== Rhodotorula toruloides Protein-serine/threonine kinase (RHTO_02159) [M7WS79] ==

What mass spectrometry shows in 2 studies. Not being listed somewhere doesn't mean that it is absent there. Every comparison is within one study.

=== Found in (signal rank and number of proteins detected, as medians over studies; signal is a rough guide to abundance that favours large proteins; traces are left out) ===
  cultured cells  #1500 of 3000 (2 studies, 1200 to 1800)

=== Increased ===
  Rhodotorula toruloides cells grown on xylose in batch bioreactors | 120 h stationary phase vs 48 h exponential phase | 1.5x (n=3)
  Rhodotorula toruloides cells grown on xylose in batch bioreactors | 168 h late stationary phase vs 48 h exponential phase | 2.1x (n=3)